# Protein content of wild-type mouse spleen [1-378 of 9075]

Spleen from a wild-type mouse was lysed, digested with trypsin and measured by label-free data-independent acquisition mass spectrometry. It served as the control in a study of mice lacking PCMT1, an enzyme that repairs isoaspartate damage in aged proteins.

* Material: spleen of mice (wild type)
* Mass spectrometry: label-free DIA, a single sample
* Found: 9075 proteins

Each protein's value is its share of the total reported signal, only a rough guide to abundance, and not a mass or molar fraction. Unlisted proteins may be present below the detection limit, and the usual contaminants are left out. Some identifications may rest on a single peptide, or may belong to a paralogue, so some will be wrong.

{"rank": 1, "gene": "Hba", "amount (ppm)": 190000}
{"rank": 2, "gene": "Hbb-b1", "amount (ppm)": 110000}
{"rank": 3, "gene": "Eef1a1", "amount (ppm)": 13000}
{"rank": 4, "gene": "Actb", "amount (ppm)": 11000}
{"rank": 5, "gene": "H1-3", "amount (ppm)": 6300}
{"rank": 6, "gene": "H2ac4/H2ac6/H2ac7/…", "amount (ppm)": 6200}
{"rank": 7, "gene": "Alb", "amount (ppm)": 5800}
{"rank": 8, "gene": "Eef1a2", "amount (ppm)": 5300}
{"rank": 9, "gene": "H2bc7/H2bc3/H2bc12/…", "amount (ppm)": 4800}
{"rank": 10, "gene": "Cfl1", "amount (ppm)": 4200}
{"rank": 11, "gene": "Tubb4b", "amount (ppm)": 4200}
{"rank": 12, "gene": "Ppia", "amount (ppm)": 3800}
{"rank": 13, "gene": "Tuba1b", "amount (ppm)": 3700}
{"rank": 14, "gene": "Prdx2", "amount (ppm)": 3500}
{"rank": 15, "gene": "Ncl", "amount (ppm)": 3200}
{"rank": 16, "gene": "Eef2", "amount (ppm)": 2900}
{"rank": 17, "gene": "Eno1", "amount (ppm)": 2600}
{"rank": 18, "gene": "Rpl7", "amount (ppm)": 2600}
{"rank": 19, "gene": "Hsp90ab1", "amount (ppm)": 2600}
{"rank": 20, "gene": "Rps8", "amount (ppm)": 2600}
{"rank": 21, "gene": "H1-4", "amount (ppm)": 2600}
{"rank": 22, "gene": "Rpl4", "amount (ppm)": 2500}
{"rank": 23, "gene": "Rpl7a", "amount (ppm)": 2400}
{"rank": 24, "gene": "Eef1d", "amount (ppm)": 2400}
{"rank": 25, "gene": "Cpox", "amount (ppm)": 2300}
{"rank": 26, "gene": "Ahsp", "amount (ppm)": 2300}
{"rank": 27, "gene": "Rdx", "amount (ppm)": 2300}
{"rank": 28, "gene": "Tubb2a", "amount (ppm)": 2200}
{"rank": 29, "gene": "Pfn1", "amount (ppm)": 2200}
{"rank": 30, "gene": "Hnrnpa3", "amount (ppm)": 2200}
{"rank": 31, "gene": "Atp5f1a", "amount (ppm)": 2100}
{"rank": 32, "gene": "Sod1", "amount (ppm)": 2100}
{"rank": 33, "gene": "Rplp0", "amount (ppm)": 2100}
{"rank": 34, "gene": "Rps13", "amount (ppm)": 2100}
{"rank": 35, "gene": "Rplp1", "amount (ppm)": 2100}
{"rank": 36, "gene": "S100a9", "amount (ppm)": 2000}
{"rank": 37, "gene": "Tkt", "amount (ppm)": 1900}
{"rank": 38, "gene": "Tubb5", "amount (ppm)": 1900}
{"rank": 39, "gene": "Ca2", "amount (ppm)": 1900}
{"rank": 40, "gene": "Rpl23a", "amount (ppm)": 1900}
{"rank": 41, "gene": "Rplp2", "amount (ppm)": 1900}
{"rank": 42, "gene": "Hspa8", "amount (ppm)": 1900}
{"rank": 43, "gene": "Hspd1", "amount (ppm)": 1900}
{"rank": 44, "gene": "Blvrb", "amount (ppm)": 1800}
{"rank": 45, "gene": "Rps19", "amount (ppm)": 1800}
{"rank": 46, "gene": "Rps3", "amount (ppm)": 1800}
{"rank": 47, "gene": "Atp5f1b", "amount (ppm)": 1700}
{"rank": 48, "gene": "Rps9", "amount (ppm)": 1700}
{"rank": 49, "gene": "Rpsa", "amount (ppm)": 1700}
{"rank": 50, "gene": "Eif5a", "amount (ppm)": 1600}
{"rank": 51, "gene": "Eif4a1", "amount (ppm)": 1600}
{"rank": 52, "gene": "Gapdh", "amount (ppm)": 1600}
{"rank": 53, "gene": "Rpl27a", "amount (ppm)": 1600}
{"rank": 54, "gene": "Rps12", "amount (ppm)": 1500}
{"rank": 55, "gene": "Rack1", "amount (ppm)": 1500}
{"rank": 56, "gene": "Taldo1", "amount (ppm)": 1500}
{"rank": 57, "gene": "Ldha", "amount (ppm)": 1500}
{"rank": 58, "gene": "Vim", "amount (ppm)": 1500}
{"rank": 59, "gene": "Rps4x", "amount (ppm)": 1500}
{"rank": 60, "gene": "Tanc2", "amount (ppm)": 1400}
{"rank": 61, "gene": "Rpl13", "amount (ppm)": 1400}
{"rank": 62, "gene": "H4c1", "amount (ppm)": 1400}
{"rank": 63, "gene": "Hsp90aa1", "amount (ppm)": 1400}
{"rank": 64, "gene": "Lcp1", "amount (ppm)": 1400}
{"rank": 65, "gene": "Mdh2", "amount (ppm)": 1400}
{"rank": 66, "gene": "Srsf3", "amount (ppm)": 1400}
{"rank": 67, "gene": "Rpl12", "amount (ppm)": 1400}
{"rank": 68, "gene": "Hnrnpa2b1", "amount (ppm)": 1400}
{"rank": 69, "gene": "Hnrnpab", "amount (ppm)": 1300}
{"rank": 70, "gene": "Hspe1", "amount (ppm)": 1300}
{"rank": 71, "gene": "Rps16", "amount (ppm)": 1300}
{"rank": 72, "gene": "Calr", "amount (ppm)": 1300}
{"rank": 73, "gene": "Rps11", "amount (ppm)": 1300}
{"rank": 74, "gene": "Rpl26", "amount (ppm)": 1300}
{"rank": 75, "gene": "Rps25", "amount (ppm)": 1300}
{"rank": 76, "gene": "Tln1", "amount (ppm)": 1300}
{"rank": 77, "gene": "Rps2", "amount (ppm)": 1300}
{"rank": 78, "gene": "S100a8", "amount (ppm)": 1300}
{"rank": 79, "gene": "Rps3a", "amount (ppm)": 1300}
{"rank": 80, "gene": "Ddx17", "amount (ppm)": 1200}
{"rank": 81, "gene": "Pcna", "amount (ppm)": 1200}
{"rank": 82, "gene": "S100g", "amount (ppm)": 1200}
{"rank": 83, "gene": "Rpl14", "amount (ppm)": 1200}
{"rank": 84, "gene": "Rpl38", "amount (ppm)": 1200}
{"rank": 85, "gene": "Ywhaz", "amount (ppm)": 1200}
{"rank": 86, "gene": "Rbbp7", "amount (ppm)": 1200}
{"rank": 87, "gene": "Rps6", "amount (ppm)": 1100}
{"rank": 88, "gene": "H1-5", "amount (ppm)": 1100}
{"rank": 89, "gene": "Eef1g", "amount (ppm)": 1100}
{"rank": 90, "gene": "Ran", "amount (ppm)": 1100}
{"rank": 91, "gene": "Anp32a", "amount (ppm)": 1100}
{"rank": 92, "gene": "Hmgb2", "amount (ppm)": 1100}
{"rank": 93, "gene": "Npm1", "amount (ppm)": 1100}
{"rank": 94, "gene": "Vcp", "amount (ppm)": 1100}
{"rank": 95, "gene": "Tpi1", "amount (ppm)": 1100}
{"rank": 96, "gene": "Sumo3", "amount (ppm)": 1100}
{"rank": 97, "gene": "Tpm4", "amount (ppm)": 1100}
{"rank": 98, "gene": "Slc4a1", "amount (ppm)": 1100}
{"rank": 99, "gene": "Rps18", "amount (ppm)": 1100}
{"rank": 100, "gene": "Hnrnpc", "amount (ppm)": 1100}
{"rank": 101, "gene": "Hnrnpm", "amount (ppm)": 1100}
{"rank": 102, "gene": "Rps28", "amount (ppm)": 1100}
{"rank": 103, "gene": "Rps20", "amount (ppm)": 1000}
{"rank": 104, "gene": "Pgk1", "amount (ppm)": 1000}
{"rank": 105, "gene": "Rpl17", "amount (ppm)": 1000}
{"rank": 106, "gene": "Tfrc", "amount (ppm)": 1000}
{"rank": 107, "gene": "Nap1l1", "amount (ppm)": 1000}
{"rank": 108, "gene": "Slc25a5", "amount (ppm)": 1000}
{"rank": 109, "gene": "Coro1a", "amount (ppm)": 1000}
{"rank": 110, "gene": "Pcbp2", "amount (ppm)": 990}
{"rank": 111, "gene": "Rttn", "amount (ppm)": 980}
{"rank": 112, "gene": "Rps15a", "amount (ppm)": 980}
{"rank": 113, "gene": "Rps21", "amount (ppm)": 980}
{"rank": 114, "gene": "Lmnb1", "amount (ppm)": 980}
{"rank": 115, "gene": "Tpt1", "amount (ppm)": 970}
{"rank": 116, "gene": "Rpl10a", "amount (ppm)": 960}
{"rank": 117, "gene": "Pdia3", "amount (ppm)": 950}
{"rank": 118, "gene": "Prdx1", "amount (ppm)": 930}
{"rank": 119, "gene": "Rpl3", "amount (ppm)": 930}
{"rank": 120, "gene": "Hnrnpk", "amount (ppm)": 930}
{"rank": 121, "gene": "Dpysl2", "amount (ppm)": 930}
{"rank": 122, "gene": "Rpl39", "amount (ppm)": 910}
{"rank": 123, "gene": "Ddx39a", "amount (ppm)": 900}
{"rank": 124, "gene": "Gypa", "amount (ppm)": 900}
{"rank": 125, "gene": "Aqp1", "amount (ppm)": 890}
{"rank": 126, "gene": "Mif", "amount (ppm)": 890}
{"rank": 127, "gene": "Ctse", "amount (ppm)": 890}
{"rank": 128, "gene": "Tf", "amount (ppm)": 890}
{"rank": 129, "gene": "Rac3", "amount (ppm)": 880}
{"rank": 130, "gene": "Rpl13a", "amount (ppm)": 870}
{"rank": 131, "gene": "Rps14", "amount (ppm)": 860}
{"rank": 132, "gene": "Arhgdia", "amount (ppm)": 850}
{"rank": 133, "gene": "Rpl22", "amount (ppm)": 850}
{"rank": 134, "gene": "Rpl35a", "amount (ppm)": 820}
{"rank": 135, "gene": "Rpl8", "amount (ppm)": 810}
{"rank": 136, "gene": "Pklr", "amount (ppm)": 810}
{"rank": 137, "gene": "Ca1", "amount (ppm)": 800}
{"rank": 138, "gene": "Rpl32", "amount (ppm)": 790}
{"rank": 139, "gene": "Hspa5", "amount (ppm)": 790}
{"rank": 140, "gene": "Rps17", "amount (ppm)": 790}
{"rank": 141, "gene": "Tagln2", "amount (ppm)": 790}
{"rank": 142, "gene": "Anp32b", "amount (ppm)": 790}
{"rank": 143, "gene": "Cct6a", "amount (ppm)": 790}
{"rank": 144, "gene": "Eno2", "amount (ppm)": 780}
{"rank": 145, "gene": "Psme1", "amount (ppm)": 770}
{"rank": 146, "gene": "Rpl31", "amount (ppm)": 770}
{"rank": 147, "gene": "Ddx5", "amount (ppm)": 760}
{"rank": 148, "gene": "Rpl18a", "amount (ppm)": 760}
{"rank": 149, "gene": "Naca", "amount (ppm)": 760}
{"rank": 150, "gene": "Pabpc1", "amount (ppm)": 760}
{"rank": 151, "gene": "Hint1", "amount (ppm)": 750}
{"rank": 152, "gene": "Rab7a", "amount (ppm)": 750}
{"rank": 153, "gene": "Srsf2", "amount (ppm)": 740}
{"rank": 154, "gene": "Tcp1", "amount (ppm)": 730}
{"rank": 155, "gene": "Rps27a", "amount (ppm)": 730}
{"rank": 156, "gene": "Pnp", "amount (ppm)": 730}
{"rank": 157, "gene": "Cs", "amount (ppm)": 730}
{"rank": 158, "gene": "Cltc", "amount (ppm)": 730}
{"rank": 159, "gene": "Clic1", "amount (ppm)": 720}
{"rank": 160, "gene": "Anxa5", "amount (ppm)": 720}
{"rank": 161, "gene": "Myl6b", "amount (ppm)": 720}
{"rank": 162, "gene": "Eef1b", "amount (ppm)": 720}
{"rank": 163, "gene": "Psma5", "amount (ppm)": 710}
{"rank": 164, "gene": "Rpl36", "amount (ppm)": 710}
{"rank": 165, "gene": "Hnrnpu", "amount (ppm)": 710}
{"rank": 166, "gene": "Rpl5", "amount (ppm)": 700}
{"rank": 167, "gene": "Pa2g4", "amount (ppm)": 690}
{"rank": 168, "gene": "Rpl35", "amount (ppm)": 680}
{"rank": 169, "gene": "Ube2n", "amount (ppm)": 680}
{"rank": 170, "gene": "Prdx3", "amount (ppm)": 680}
{"rank": 171, "gene": "Hmgb1", "amount (ppm)": 680}
{"rank": 172, "gene": "Arpc4", "amount (ppm)": 670}
{"rank": 173, "gene": "Ube2l3", "amount (ppm)": 670}
{"rank": 174, "gene": "Hemgn", "amount (ppm)": 660}
{"rank": 175, "gene": "Srsf1", "amount (ppm)": 660}
{"rank": 176, "gene": "Prdx6", "amount (ppm)": 660}
{"rank": 177, "gene": "Tuba4a", "amount (ppm)": 650}
{"rank": 178, "gene": "Flna", "amount (ppm)": 650}
{"rank": 179, "gene": "Pcbp1", "amount (ppm)": 650}
{"rank": 180, "gene": "Psma1", "amount (ppm)": 650}
{"rank": 181, "gene": "Rrm1", "amount (ppm)": 650}
{"rank": 182, "gene": "Rpl24", "amount (ppm)": 640}
{"rank": 183, "gene": "Calm1/Calm2/Calm3", "amount (ppm)": 640}
{"rank": 184, "gene": "Hnrnpa1", "amount (ppm)": 630}
{"rank": 185, "gene": "Impdh2", "amount (ppm)": 630}
{"rank": 186, "gene": "Rpl18", "amount (ppm)": 630}
{"rank": 187, "gene": "Cct5", "amount (ppm)": 630}
{"rank": 188, "gene": "Hsp90b1", "amount (ppm)": 630}
{"rank": 189, "gene": "Msn", "amount (ppm)": 620}
{"rank": 190, "gene": "Hdgf", "amount (ppm)": 620}
{"rank": 191, "gene": "Fabp5", "amount (ppm)": 620}
{"rank": 192, "gene": "Alad", "amount (ppm)": 620}
{"rank": 193, "gene": "Tpm3", "amount (ppm)": 610}
{"rank": 194, "gene": "Sh3d21", "amount (ppm)": 610}
{"rank": 195, "gene": "Pebp1", "amount (ppm)": 610}
{"rank": 196, "gene": "Cct3", "amount (ppm)": 600}
{"rank": 197, "gene": "Mcm3", "amount (ppm)": 600}
{"rank": 198, "gene": "Cct8", "amount (ppm)": 600}
{"rank": 199, "gene": "Phb1", "amount (ppm)": 590}
{"rank": 200, "gene": "Anxa6", "amount (ppm)": 590}
{"rank": 201, "gene": "Arf1", "amount (ppm)": 590}
{"rank": 202, "gene": "Rps10", "amount (ppm)": 590}
{"rank": 203, "gene": "Ssb", "amount (ppm)": 580}
{"rank": 204, "gene": "Uba1", "amount (ppm)": 570}
{"rank": 205, "gene": "Pdcd2l", "amount (ppm)": 570}
{"rank": 206, "gene": "Prdx5", "amount (ppm)": 570}
{"rank": 207, "gene": "Stip1", "amount (ppm)": 570}
{"rank": 208, "gene": "P4hb", "amount (ppm)": 560}
{"rank": 209, "gene": "Eif2s2", "amount (ppm)": 560}
{"rank": 210, "gene": "Anp32e", "amount (ppm)": 560}
{"rank": 211, "gene": "Hspa9", "amount (ppm)": 560}
{"rank": 212, "gene": "Myl6", "amount (ppm)": 560}
{"rank": 213, "gene": "Apoa1", "amount (ppm)": 550}
{"rank": 214, "gene": "Ddx3x", "amount (ppm)": 550}
{"rank": 215, "gene": "Nr1i2", "amount (ppm)": 550}
{"rank": 216, "gene": "Rps7", "amount (ppm)": 550}
{"rank": 217, "gene": "Dut", "amount (ppm)": 550}
{"rank": 218, "gene": "Vdac2", "amount (ppm)": 540}
{"rank": 219, "gene": "Flnb", "amount (ppm)": 540}
{"rank": 220, "gene": "Ppp3r1", "amount (ppm)": 540}
{"rank": 221, "gene": "Rpl34", "amount (ppm)": 540}
{"rank": 222, "gene": "Srsf4", "amount (ppm)": 540}
{"rank": 223, "gene": "Rpl6", "amount (ppm)": 530}
{"rank": 224, "gene": "Cox6a1", "amount (ppm)": 530}
{"rank": 225, "gene": "Syncrip", "amount (ppm)": 530}
{"rank": 226, "gene": "Khsrp", "amount (ppm)": 530}
{"rank": 227, "gene": "Mcm2", "amount (ppm)": 530}
{"rank": 228, "gene": "Ppid", "amount (ppm)": 530}
{"rank": 229, "gene": "Hmbs", "amount (ppm)": 530}
{"rank": 230, "gene": "Ddx21", "amount (ppm)": 530}
{"rank": 231, "gene": "Hmgb3", "amount (ppm)": 520}
{"rank": 232, "gene": "Mthfd1", "amount (ppm)": 520}
{"rank": 233, "gene": "Cct7", "amount (ppm)": 520}
{"rank": 234, "gene": "Tubal3", "amount (ppm)": 520}
{"rank": 235, "gene": "Vars1", "amount (ppm)": 520}
{"rank": 236, "gene": "H1-1", "amount (ppm)": 520}
{"rank": 237, "gene": "Rangap1", "amount (ppm)": 520}
{"rank": 238, "gene": "Slc25a4", "amount (ppm)": 520}
{"rank": 239, "gene": "Carhsp1", "amount (ppm)": 520}
{"rank": 240, "gene": "Fech", "amount (ppm)": 510}
{"rank": 241, "gene": "Urod", "amount (ppm)": 510}
{"rank": 242, "gene": "Tpm1", "amount (ppm)": 510}
{"rank": 243, "gene": "Nme1", "amount (ppm)": 500}
{"rank": 244, "gene": "Rbmxl1", "amount (ppm)": 500}
{"rank": 245, "gene": "Atox1", "amount (ppm)": 500}
{"rank": 246, "gene": "Srsf7", "amount (ppm)": 500}
{"rank": 247, "gene": "Mcm6", "amount (ppm)": 500}
{"rank": 248, "gene": "Lbr", "amount (ppm)": 500}
{"rank": 249, "gene": "Fau", "amount (ppm)": 490}
{"rank": 250, "gene": "Hnrnpl", "amount (ppm)": 490}
{"rank": 251, "gene": "Rhoc", "amount (ppm)": 490}
{"rank": 252, "gene": "Eftud2", "amount (ppm)": 490}
{"rank": 253, "gene": "Cdk1", "amount (ppm)": 490}
{"rank": 254, "gene": "Mybbp1a", "amount (ppm)": 490}
{"rank": 255, "gene": "Hsf1", "amount (ppm)": 490}
{"rank": 256, "gene": "Phb2", "amount (ppm)": 490}
{"rank": 257, "gene": "Nap1l4", "amount (ppm)": 480}
{"rank": 258, "gene": "Cacybp", "amount (ppm)": 480}
{"rank": 259, "gene": "Park7", "amount (ppm)": 480}
{"rank": 260, "gene": "Nono", "amount (ppm)": 480}
{"rank": 261, "gene": "Ptges3", "amount (ppm)": 470}
{"rank": 262, "gene": "Nasp", "amount (ppm)": 470}
{"rank": 263, "gene": "G3bp1", "amount (ppm)": 470}
{"rank": 264, "gene": "Set", "amount (ppm)": 470}
{"rank": 265, "gene": "Psme3", "amount (ppm)": 470}
{"rank": 266, "gene": "Canx", "amount (ppm)": 470}
{"rank": 267, "gene": "Lmnb2", "amount (ppm)": 470}
{"rank": 268, "gene": "Cycs", "amount (ppm)": 470}
{"rank": 269, "gene": "Stom", "amount (ppm)": 470}
{"rank": 270, "gene": "Mapre1", "amount (ppm)": 460}
{"rank": 271, "gene": "Rpl23", "amount (ppm)": 460}
{"rank": 272, "gene": "Vapb", "amount (ppm)": 460}
{"rank": 273, "gene": "Bsg", "amount (ppm)": 460}
{"rank": 274, "gene": "Psmc3", "amount (ppm)": 460}
{"rank": 275, "gene": "Rpl19", "amount (ppm)": 460}
{"rank": 276, "gene": "Paics", "amount (ppm)": 450}
{"rank": 277, "gene": "Snrpd2", "amount (ppm)": 450}
{"rank": 278, "gene": "S100a11", "amount (ppm)": 450}
{"rank": 279, "gene": "Hsph1", "amount (ppm)": 450}
{"rank": 280, "gene": "Gstp1", "amount (ppm)": 450}
{"rank": 281, "gene": "Sars1", "amount (ppm)": 450}
{"rank": 282, "gene": "Rab11b", "amount (ppm)": 450}
{"rank": 283, "gene": "Rap1a", "amount (ppm)": 440}
{"rank": 284, "gene": "Cct4", "amount (ppm)": 440}
{"rank": 285, "gene": "Dcaf6", "amount (ppm)": 440}
{"rank": 286, "gene": "Afg2a", "amount (ppm)": 440}
{"rank": 287, "gene": "Ube2i", "amount (ppm)": 440}
{"rank": 288, "gene": "Hnrnph1", "amount (ppm)": 440}
{"rank": 289, "gene": "Aldh1a1", "amount (ppm)": 440}
{"rank": 290, "gene": "Vcl", "amount (ppm)": 440}
{"rank": 291, "gene": "Ywhae", "amount (ppm)": 440}
{"rank": 292, "gene": "Eif1", "amount (ppm)": 430}
{"rank": 293, "gene": "Cotl1", "amount (ppm)": 430}
{"rank": 294, "gene": "Myl12b", "amount (ppm)": 430}
{"rank": 295, "gene": "Myh9", "amount (ppm)": 430}
{"rank": 296, "gene": "Eif4h", "amount (ppm)": 430}
{"rank": 297, "gene": "Pdia6", "amount (ppm)": 430}
{"rank": 298, "gene": "Cox7a2", "amount (ppm)": 430}
{"rank": 299, "gene": "Kpnb1", "amount (ppm)": 430}
{"rank": 300, "gene": "Ppib", "amount (ppm)": 420}
{"rank": 301, "gene": "Gclm", "amount (ppm)": 420}
{"rank": 302, "gene": "Fth1", "amount (ppm)": 420}
{"rank": 303, "gene": "Rps27l", "amount (ppm)": 420}
{"rank": 304, "gene": "H2-D1", "amount (ppm)": 420}
{"rank": 305, "gene": "Mcm4", "amount (ppm)": 410}
{"rank": 306, "gene": "Tmpo", "amount (ppm)": 410}
{"rank": 307, "gene": "Dhx9", "amount (ppm)": 410}
{"rank": 308, "gene": "Gdi2", "amount (ppm)": 410}
{"rank": 309, "gene": "St13", "amount (ppm)": 410}
{"rank": 310, "gene": "Dek", "amount (ppm)": 410}
{"rank": 311, "gene": "Ddx39b", "amount (ppm)": 410}
{"rank": 312, "gene": "Lmna", "amount (ppm)": 400}
{"rank": 313, "gene": "Kars1", "amount (ppm)": 400}
{"rank": 314, "gene": "Atic", "amount (ppm)": 400}
{"rank": 315, "gene": "Ywhah", "amount (ppm)": 400}
{"rank": 316, "gene": "Ipo5", "amount (ppm)": 400}
{"rank": 317, "gene": "Ywhaq", "amount (ppm)": 400}
{"rank": 318, "gene": "Rpl10", "amount (ppm)": 400}
{"rank": 319, "gene": "Got2", "amount (ppm)": 400}
{"rank": 320, "gene": "Snrpb", "amount (ppm)": 400}
{"rank": 321, "gene": "Mri1", "amount (ppm)": 400}
{"rank": 322, "gene": "Iqgap1", "amount (ppm)": 400}
{"rank": 323, "gene": "Cox5b", "amount (ppm)": 400}
{"rank": 324, "gene": "Cap1", "amount (ppm)": 400}
{"rank": 325, "gene": "Hars1", "amount (ppm)": 400}
{"rank": 326, "gene": "Mpp1", "amount (ppm)": 390}
{"rank": 327, "gene": "Psma2", "amount (ppm)": 390}
{"rank": 328, "gene": "Hcls1", "amount (ppm)": 390}
{"rank": 329, "gene": "Rpl27", "amount (ppm)": 390}
{"rank": 330, "gene": "Pgd", "amount (ppm)": 390}
{"rank": 331, "gene": "Shmt2", "amount (ppm)": 390}
{"rank": 332, "gene": "Hnrnpul2", "amount (ppm)": 390}
{"rank": 333, "gene": "Rpl21", "amount (ppm)": 390}
{"rank": 334, "gene": "Ptpa", "amount (ppm)": 390}
{"rank": 335, "gene": "Myh11", "amount (ppm)": 390}
{"rank": 336, "gene": "Phgdh", "amount (ppm)": 390}
{"rank": 337, "gene": "Atp5pd", "amount (ppm)": 390}
{"rank": 338, "gene": "Pck2", "amount (ppm)": 390}
{"rank": 339, "gene": "Ahcy", "amount (ppm)": 390}
{"rank": 340, "gene": "Atp5f1d", "amount (ppm)": 380}
{"rank": 341, "gene": "Esd", "amount (ppm)": 380}
{"rank": 342, "gene": "Cox5a", "amount (ppm)": 380}
{"rank": 343, "gene": "Erp29", "amount (ppm)": 380}
{"rank": 344, "gene": "Mat2a", "amount (ppm)": 370}
{"rank": 345, "gene": "Eif3m", "amount (ppm)": 370}
{"rank": 346, "gene": "Rbm39", "amount (ppm)": 370}
{"rank": 347, "gene": "Gsto1", "amount (ppm)": 370}
{"rank": 348, "gene": "Eif3i", "amount (ppm)": 370}
{"rank": 349, "gene": "Oat", "amount (ppm)": 370}
{"rank": 350, "gene": "Ewsr1", "amount (ppm)": 370}
{"rank": 351, "gene": "Serbp1", "amount (ppm)": 370}
{"rank": 352, "gene": "Sf3b3", "amount (ppm)": 360}
{"rank": 353, "gene": "Ssr1", "amount (ppm)": 360}
{"rank": 354, "gene": "Lman1", "amount (ppm)": 360}
{"rank": 355, "gene": "Cyc1", "amount (ppm)": 360}
{"rank": 356, "gene": "Psmc6", "amount (ppm)": 360}
{"rank": 357, "gene": "Dhrs7b", "amount (ppm)": 360}
{"rank": 358, "gene": "C1qbp", "amount (ppm)": 360}
{"rank": 359, "gene": "Stmn1", "amount (ppm)": 360}
{"rank": 360, "gene": "Wdr1", "amount (ppm)": 360}
{"rank": 361, "gene": "Aldh2", "amount (ppm)": 360}
{"rank": 362, "gene": "Nme2", "amount (ppm)": 360}
{"rank": 363, "gene": "Tmx1", "amount (ppm)": 360}
{"rank": 364, "gene": "Acp1", "amount (ppm)": 360}
{"rank": 365, "gene": "Api5", "amount (ppm)": 360}
{"rank": 366, "gene": "Selenop", "amount (ppm)": 360}
{"rank": 367, "gene": "Hprt1", "amount (ppm)": 360}
{"rank": 368, "gene": "Xpnpep1", "amount (ppm)": 360}
{"rank": 369, "gene": "Tardbp", "amount (ppm)": 350}
{"rank": 370, "gene": "Psmc2", "amount (ppm)": 350}
{"rank": 371, "gene": "Hnrnpa0", "amount (ppm)": 350}
{"rank": 372, "gene": "Ndufa4", "amount (ppm)": 350}
{"rank": 373, "gene": "Idh3a", "amount (ppm)": 350}
{"rank": 374, "gene": "Sptb", "amount (ppm)": 350}
{"rank": 375, "gene": "U2af2", "amount (ppm)": 350}
{"rank": 376, "gene": "Ppp1cb", "amount (ppm)": 350}
{"rank": 377, "gene": "Vdac1", "amount (ppm)": 350}
{"rank": 378, "gene": "Atp5mf", "amount (ppm)": 350}

Hemoglobin chains dominate because the splenic red pulp holds large amounts of blood. Alpha-hemoglobin-stabilizing protein, coproporphyrinogen oxidase and flavin reductase also reflect the erythroid precursors that the adult mouse spleen supports, while S100-A9 marks neutrophils.